## LOC100782678 (3-hydroxyisobutyrate dehydrogenase-like 1, mitochondrial), Glycine max

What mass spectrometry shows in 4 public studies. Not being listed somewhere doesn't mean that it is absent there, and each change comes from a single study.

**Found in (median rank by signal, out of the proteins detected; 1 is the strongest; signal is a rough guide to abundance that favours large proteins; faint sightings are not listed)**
root | no. 2200 of 5500 (1 study)
leaf | no. 2600 of 7200 (1 study)
seed | no. 1900 of 3500 (1 study)
alternative protein food | no. 2200 of 4300 (1 study)